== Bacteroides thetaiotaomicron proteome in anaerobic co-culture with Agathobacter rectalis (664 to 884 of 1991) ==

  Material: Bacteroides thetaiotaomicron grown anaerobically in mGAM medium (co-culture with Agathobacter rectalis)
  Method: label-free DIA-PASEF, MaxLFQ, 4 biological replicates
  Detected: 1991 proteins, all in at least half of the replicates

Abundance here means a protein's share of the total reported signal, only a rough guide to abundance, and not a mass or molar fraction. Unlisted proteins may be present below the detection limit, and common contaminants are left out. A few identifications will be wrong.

BioF2-like acetyltransferase domain-containing protein (BT_1684): 0.027%; DUF4924 family protein (BT_1731): 0.027%; Phosphatase/phosphohexomutase (BT_0697): 0.027%; Phosphoglycerate mutase (BT_2402): 0.027%; DUF4270 domain-containing protein (BT_4306): 0.027%; Tetratricopeptide repeat family protein (BT_1359): 0.027%; Lipoprotein (BT_0177): 0.027%; Leucine--tRNA ligase (leuS): 0.027%; Outer membrane protein beta-barrel domain-containing protein (BT_1074): 0.027%; DUF4290 domain-containing protein (BT_2006): 0.027%; SusC homolog (BT_3983): 0.027%; Outer membrane protein, alpha-2-macroglobulin-like protein (BT_0164): 0.026%; Acetolactate synthase (BT_2077): 0.026%; Methionyl-tRNA formyltransferase (fmt): 0.026%; Thioredoxin (BT_0549): 0.026%; Zinc protease (BT_3803): 0.026%; Transcriptional regulator (BT_2783): 0.026%; CDP-glucose 4,6-dehydratase (BT_1350): 0.026%; Polyphosphate kinase 2-like protein (BT_0778): 0.026%; Pyridoxine/pyridoxamine 5'-phosphate oxidase (pdxH): 0.026%; Glucose-1-phosphate cytidylyltransferase (BT_1351): 0.026%; Riboflavin biosynthesis protein RibD-like protein (BT_0106): 0.026%; Outer membrane protein Omp121 (BT_2264): 0.026%; Dehydrogenase (BT_3470): 0.026%.
SusD homolog (BT_2033): 0.026%; HEAT repeat domain-containing protein (BT_1935): 0.026%, detected in 3 of 4; Sugar phosphate isomerase/epimerase (BT_2156): 0.026%; Histidinol dehydrogenase (hisD): 0.026%; Aminoglycoside phosphotransferase domain-containing protein (BT_4240): 0.026%; Oxidoreductase (BT_1015): 0.026%; SusC homolog (BT_3788): 0.026%; isochorismate synthase (BT_4700): 0.026%; Transcriptional regulator (BT_3756): 0.026%; RteB, two-component system response regulator (BT_3801): 0.026%; Endoribonuclease YbeY (ybeY): 0.026%; Deiminase (BT_0876): 0.026%; Thiamine biosynthesis protein ThiH (BT_1836): 0.026%; Peptidoglycan bound protein (BT_3988): 0.026%; UDP-N-acetylmuramate--L-alanine ligase (murC): 0.026%; Oxidoreductase (BT_2144): 0.025%; Cysteine synthase (BT_1852): 0.025%; Divergent 4Fe-4S mono-cluster domain-containing protein (BT_1494): 0.025%; Glycogen [starch] synthase, glycosyltransferase (BT_1294): 0.025%; DUF4302 domain-containing protein (BT_3961): 0.025%; Ion-translocating oxidoreductase complex subunit C (rnfC): 0.025%; Uracil phosphoribosyltransferase (BT_2791): 0.025%; Dihydrolipoyl dehydrogenase (BT_0309): 0.025%; DUF4348 domain-containing protein (BT_3323): 0.025%.
Alpha-1,2-mannosidase-like protein (BT_3960): 0.025%; NADPH-dependent 7-cyano-7-deazaguanine reductase (queF): 0.025%; Pectin lyase fold/virulence factor (BT_0979): 0.025%; Uridine kinase (udk): 0.025%; Zinc protease (BT_3551): 0.025%; Aminomethyltransferase (gcvT): 0.025%; Hydrolase (BT_0820): 0.025%; 3-dehydroquinate dehydratase (aroQ): 0.025%; Peptidase M1A and M12B (BT_1551): 0.024%; Cation efflux system protein (BT_4693): 0.024%; Biosynthetic arginine decarboxylase (speA): 0.024%; Thioredoxin (BT_1456): 0.024%; Peptidase (BT_0149): 0.024%; Outer membrane protein beta-barrel domain-containing protein (BT_2438): 0.024%; Alpha-amylase SusG (susG): 0.024%; Lipoprotein (BT_3398): 0.024%; Flotillin-like protein FloA (floA): 0.024%; Thiamine-monophosphate kinase (thiL): 0.024%; Endo-beta-N-acetylglucosaminidase F1 (BT_3987): 0.024%; histidine kinase (BT_2850): 0.024%; Haloacid dehalogenase-like hydrolase (BT_4131): 0.024%; ATP-dependent Clp protease (BT_0898): 0.024%; Uncharacterized protein (BT_3948): 0.024%; Nucleotide sugar transaminase (BT_3376): 0.024%.
BatA (BT_0907): 0.024%; Uncharacterized protein (BT_0658): 0.024%; Carboxy-terminal processing protease (BT_2798): 0.024%; Homoserine O-acetyltransferase (metAA): 0.024%; Long-chain-fatty-acid--CoA ligase (BT_2154): 0.024%; Fructokinase (BT_3305): 0.024%; SusC homolog (BT_3958): 0.023%; Alkyl hydroperoxide reductase subunit F (BT_2811): 0.023%; Long-chain-fatty-acid--CoA ligase (BT_3550): 0.023%; Capsule polysaccharide export protein (BT_1356): 0.023%; Adenylyl-sulfate kinase (cysC): 0.023%; NAD kinase (nadK): 0.023%; Octaprenyl-diphosphate synthase (BT_3261): 0.023%; Possible sulfotransferase (BT_0416): 0.023%; DNA topoisomerase (ATP-hydrolyzing) (BT_3033): 0.023%; SusC homolog (BT_2268): 0.023%; Dipeptidyl-peptidase (BT_0236): 0.023%; Glycoside hydrolase Family 18, chitinase_18 (BT_3985): 0.023%; 4-alpha-glucanotransferase (BT_2146): 0.023%; Beta-galactosidase (BT_3340): 0.023%; AcrB/AcrD family multidrug resistance protein (BT_3338): 0.023%; Pyridine nucleotide-disulphide oxidoreductase (BT_2434): 0.023%; Ribosomal RNA small subunit methyltransferase E (BT_4328): 0.023%; Transcription regulator BetR N-terminal domain-containing protein (BT_1060): 0.023%.
Threonine synthase (BT_2401): 0.023%; Glycine N(alpha)-acyltransferase (glsB): 0.023%; Gluconate aldolase (BT_0489): 0.023%; Pyruvate dehydrogenase (BT_1820): 0.023%; Putative carbohydrate metabolism domain-containing protein (BT_3745): 0.023%; DUF3467 domain-containing protein (BT_2732): 0.023%; TonB-dependent receptor (BT_2817): 0.023%; Protein BatD (BT_0904): 0.023%; Cation-transporting ATPase pacS (BT_1091): 0.022%; N-acetyltransferase domain-containing protein (BT_1071): 0.022%; GDP-L-fucose synthase (fcl): 0.022%; Type II restriction enzyme HpaII (BT_1149): 0.022%; NADH dehydrogenase/NAD(P)H nitroreductase (BT_1148): 0.022%; Signal recognition particle receptor FtsY (ftsY): 0.022%; Aminotransferase (BT_0612): 0.022%; VWFA domain-containing protein (BT_0906): 0.022%; Glucose-1-phosphate thymidylyltransferase (BT_2017): 0.022%; 1,4-alpha-glucan branching enzyme (BT_0771): 0.022%; N-acetyl-gamma-glutamyl-phosphate reductase (argC): 0.022%; Conserved protein, with rhomboid family domain (BT_1807): 0.022%; V-type ATP synthase subunit D (BT_1297): 0.022%; DUF2764 domain-containing protein (BT_1300): 0.022%; Beta-galactosidase (BT_3293): 0.022%; Carboxy-terminal processing protease (BT_4259): 0.022%.
Leucine aminopeptidase (BT_2548): 0.022%; ATPase dynein-related AAA domain-containing protein (BT_3908): 0.022%; Amidophosphoribosyltransferase (BT_4582): 0.022%; DUF3843 family protein (BT_1977): 0.021%; D-ribitol-5-phosphate phosphatase (BT_0970): 0.021%; SprT-like domain-containing protein (BT_p548204): 0.021%; 3'(2'),5'-bisphosphate nucleotidase CysQ (cysQ): 0.021%; Alpha-amylase 3 (BT_0773): 0.021%; L-fucose isomerase (fucI): 0.021%; Endonuclease III (nth): 0.021%; Alpha-glucan phosphorylase (BT_1100): 0.021%; tRNA N6-adenosine threonylcarbamoyltransferase (tsaD): 0.021%; Sugar nucleotide epimerase (BT_4493): 0.021%; SusC homolog (BT_3569): 0.021%; Biotin carboxyl carrier protein (BT_1448): 0.021%; Sec translocon accessory complex subunit YajC (BT_4592): 0.021%; UDP-glucose 6-dehydrogenase (BT_0829): 0.021%; endopeptidase La (BT_0836): 0.021%; Uracil-DNA glycosylase (ung): 0.021%; tRNA (guanine-N(1)-)-methyltransferase (trmD): 0.021%; Biotin carboxylase (BT_1449): 0.021%; GTP cyclohydrolase 1 (folE): 0.021%; Guanylate kinase (gmk): 0.021%; Exodeoxyribonuclease (BT_0630): 0.021%.
Alpha-mannosidase (BT_3774): 0.02%; SusD homolog (BT_1762): 0.02%; RNA polymerase sigma-54 (BT_2521): 0.02%; Glycoside hydrolase family 92 (BT_3963): 0.02%; Pectin degradation protein (BT_3081): 0.02%; Periplasmic linker protein, putative multidrug resistance protein (BT_1693): 0.02%; Aminopeptidase (BT_1161): 0.02%; DUF4625 domain-containing protein (BT_1419): 0.02%; DNA-binding protein (BT_2554): 0.02%; Erythronate-4-phosphate dehydrogenase (pdxB): 0.02%; Putative carbohydrate metabolism domain-containing protein (BT_2081): 0.02%, detected in 3 of 4; GTPase Obg (obg): 0.02%; Topoisomerase IV subunit A (BT_3579): 0.02%; Auxin-regulated protein (BT_3355): 0.02%; Probable ATP-binding protein YbiT (BT_3809): 0.02%; DNA Pol III Epsilon Chain (BT_1363): 0.02%; Cys-tRNA(Pro)/Cys-tRNA(Cys) deacylase (BT_0579): 0.02%; Aminopeptidase (BT_2189): 0.02%; ABC transporter ATP-binding protein (BT_1535): 0.02%; Shikimate 5-dehydrogenase (BT_4215): 0.02%; Peptidyl-dipeptidase (BT_4262): 0.02%; Zinc protease (BT_4320): 0.02%; P-type Ca(2+) transporter (BT_2541): 0.02%; Peptide chain release factor 1 (prfA): 0.019%.
DUF2971 domain-containing protein (BT_2579): 0.019%; Phosphate butyryltransferase (BT_2551): 0.019%; Outer membrane protein Omp121 (BT_2260): 0.019%; Magnesium-transporting ATPase, P-type 1 (BT_0988): 0.019%; L-selectin (BT_4598): 0.019%; Cytidine/deoxycytidylate deaminase (BT_0321): 0.019%; AAA-ATPase-like domain-containing protein (BT_4046): 0.019%; Transcriptional regulator (BT_4375): 0.019%; Rpn family recombination-promoting nuclease/putative transposase (BT_2030): 0.019%; Formate--tetrahydrofolate ligase (fhs): 0.019%; Protease IV (BT_1879): 0.019%; DUF3836 domain-containing protein (BT_3259): 0.019%; Glycosidase, PH117-related (BT_3780): 0.019%; Membrane fusion protein (BT_2251): 0.019%; ABC transporter, ATP-binding protein (BT_2494): 0.019%; Sec-independent protein translocase protein TatA (tatA): 0.019%; ArgK protein with ATPase and kinase domains (BT_4049): 0.019%; AAA-ATPase-like domain-containing protein (BT_2553): 0.019%; UDP-N-acetylenolpyruvoylglucosamine reductase (murB): 0.019%; 7-cyano-7-deazaguanine synthase (queC): 0.019%; Uncharacterized protein (BT_4364): 0.019%; Methyltransferase (BT_4331): 0.019%; Ribosomal RNA small subunit methyltransferase H (rsmH): 0.019%; ATP-dependent RNA helicase (BT_0831): 0.019%.
3-phosphoshikimate 1-carboxyvinyltransferase (aroA): 0.019%; Ribokinase (BT_3576): 0.018%; Flotillin-like protein (BT_4220): 0.018%; ATP-dependent helicase (BT_4628): 0.018%; SusC homolog (BT_1042): 0.018%; DUF3805 domain-containing protein (BT_1480): 0.018%; Cation efflux system protein (BT_2687): 0.018%; Phosphatidylinositol-4-phosphate 5-kinase (BT_0747): 0.018%; HipA-like kinase domain-containing protein (BT_0135): 0.018%; SusD homolog (BT_1043): 0.018%; Pseudouridine synthase (BT_0642): 0.018%; DUF2723 domain-containing protein (BT_3247): 0.018%; Dipeptidase (BT_1549): 0.018%; Aspartate--ammonia ligase (asnA): 0.018%; Ion-translocating oxidoreductase complex subunit G (rnfG): 0.018%; L-threonylcarbamoyladenylate synthase (BT_3943): 0.018%; HYDIN/VesB/CFA65-like Ig-like domain-containing protein (BT_4048): 0.018%; Large ribosomal subunit protein bL34 (rpmH): 0.018%; Ion-translocating oxidoreductase complex subunit B (rnfB): 0.018%; Conserved protein, with weak BamHI domain (BT_1809): 0.018%; Nucleotide modification associated domain-containing protein (BT_3927): 0.018%; Acetolactate synthase small subunit (BT_2076): 0.018%; Probable endonuclease 4 (nfo): 0.018%; Lactaldehyde reductase (BT_3767): 0.018%.
Isoprenyl transferase (uppS): 0.018%; UDP-glucose 6-dehydrogenase (BT_0599): 0.018%; Lipoprotein (BT_2259): 0.018%; Thioesterase superfamily protein (BT_3942): 0.018%; 1-deoxy-D-xylulose-5-phosphate synthase (BT_1403): 0.018%.